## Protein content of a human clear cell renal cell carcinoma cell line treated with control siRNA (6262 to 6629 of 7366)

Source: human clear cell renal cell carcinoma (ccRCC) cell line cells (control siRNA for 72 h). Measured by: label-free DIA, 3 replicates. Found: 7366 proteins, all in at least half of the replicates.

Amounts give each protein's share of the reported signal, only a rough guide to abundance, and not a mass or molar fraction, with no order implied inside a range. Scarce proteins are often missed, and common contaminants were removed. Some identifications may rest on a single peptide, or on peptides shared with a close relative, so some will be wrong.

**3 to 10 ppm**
ABCA7; ABCB6; ABHD17B; ACTMAP; ADAM15; AFF1; ALKBH1; ALKBH3; ANAPC10; ANGEL2.
ANGPTL4; ANK1; ANKRD27; AP4S1; AP5B1; AP5S1; AP5Z1; APTX; ARB2A; ARHGEF11.
ARHGEF16; ARHGEF17; ARL6; ARMH3; ARNT; ASB3; ATAD2; ATAT1; ATF7; ATP7B.
ATP9B/ATP9A; ATRN; AURKB; AZGP1; BAG1; BARD1; BRCA1; BRD1; BRD7; C2orf76.
C6orf89; CACUL1; CALHM5; CAMKK2; CASTOR1; CBX2; CCM2; CHD7; CHST14; CIBAR1.
CLDND1; CLIP3; CMIP; CNOT6L/CNOT6; CNOT8; COL18A1; COQ7; COQ9; CSNK1G3; CTNNBIP1.
DAB2IP; DALRD3; DENND2B; DEPDC7; DIP2A; DLG5; DTX3; DYM; ECT2; EEF2KMT.
EFNB1; EIF2AK3; ENTPD6; ENTPD7; EPHA4; EPHB3/EPHB4; ETV6; EVI2B; EXOG; EXT1.
EYA3; FASTKD1; FASTKD3; FBXL12; FBXO28; FCGRT; FCHSD2; FER; FLVCR1; FNBP1.
FOXJ2; FRA10AC1; FUT8; GALNT14; GET1; GK/GK3; GNPTAB; GPT2; HEATR5A; HELB.
HERPUD1; HJURP; HLA-DMB; HMMR; HPS3; HTT; IL17RA; INCENP; ING1; INTS14.
ISG20L2; ITGA1; JADE3; KAT8; KATNAL1; KCTD9; KDM4A; KEAP1; KIF20A; KLF13.
KLHL22; LIN54; LPXN; LRP12; LRP8; LSM10; LYSMD1; LYSMD3; MAF1; MARCHF6.
MCAM; MED10; MED7; MEF2A/MEF2D; MEX3C; Mgu; MICU2; MKNK1; MMS22L; MOSPD1.
MSMO1; MTF2; MTIF3; NAB1; NAF1; NAGS; NAXD; NCKAP5L; NCOA3; NCOA6.
NDUFV3; NFX1; NPY; NQO2; NRBP2; NTN4; NUDT14; OFD1; ORAI1; OXR1.
PANK3; PANX1; PAPOLG; PARL; PBX1/PBX2; PCDHB14; PEG10; PEMT; PFKFB4; PHAF1.
PHC1; PHF2/PHF8; PIGO; PIK3AP1; PIK3R1; PJA2; PLD1; PLD6; PLEKHA5; PLEKHF2.
PLEKHG4; PLEKHM2; PLXNA1; POGK; POLR2J; POM121; POMK; PPP1R35; PPP1R9A; PRKCZ.
PTPRA; PTPRM; PXDC1; RAD51C; RAP1GAP2; RAVER2; RBPMS2; RCOR3/RCOR1; RFX2; RHBDF2.
RLF; RMC1; RPS6KB2; RREB1; RUFY2; RYR3; SAMD1; SASS6; SATB2; SDHAF3.
SEC11C; SEC61G; SENP5; SETD2; SETD7; SETX; SFT2D3; SGSH; SH3BP5; SHCBP1.
SKA2; SKA3; SLC25A46; SLC26A2; SLC36A1; SLC38A9; SLC41A3; SMPD1; SMYD2; SNUPN.
SNX14; SNX19; SORBS2; SP9; SRC; SRR; STIM2; STK17A; STX16; SUFU.
TAF4; TAGLN3; TBC1D25; TBC1D2B; TEX30; TGFB2; TGIF1; TIMP2; TM2D2; TMEM128.
TMEM51; TMPPE; TOP3B; TPST1; TRAPPC10; TRIM38; TRIM41; TRIM5; TRMT11; TRNP1.
TRPM4; TRPM7; TSC1; TTF1; TTK; TXNIP; UBP1; UBXN2B; UIMC1; UNC79.
USP28; USP6NL; VAMP4; VPS41; WASHC2C; WDFY3; WDR41; WDR7; WIPF1; WRN.
WWC2; XYLT2; YEATS2; ZBTB33; ZFC3H1; ZFYVE27; ZFYVE9; ZMYND11; ZNF511; ZNF770.

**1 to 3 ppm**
ABHD6; ABRAXAS1; ADD3; ALMS1; AMMECR1; ANKRD39; ARHGAP22; ARHGAP27; ASF1B; ATF2; ATG2A; CCNB2; CDAN1; CDH2; CDK8/CDK19; CENPQ; CNNM3; CNNM4/CNNM2; DDX59; DHX58; DKK3.
DPH6; DTX2; E4F1; ERICH1; GAS2L1; GATA4; GRPEL2; GSTT1; ITPR1; KANSL3; KCTD3; KIAA1671; KYAT1; LHFPL2; LZTR1; MAN1A2; MAPRE2/MAPRE3; MARCHF7; MBIP; MCRS1; MEX3A/MEX3C/MEX3B/….
MLX; NLRX1; OGFOD2; PAK6; PASK; PHACTR1/RAI14; PIAS3; PTOV1; PTPN13; PTPRK; RAPGEF2; RGS22; RNPC3; SESTD1; SIRT7; SLC20A2; SLC34A1/SLC34A3; SLC35E2B; SMYD4; STK32B; TADA3.
TAF1; TCAF1; TMEM101; TMEM171; TONSL; TRIM14; TTC7A; TXNL4B; UQCC5; USP42; VAV2; VPS72; WDR83; WWC1; ZNF22.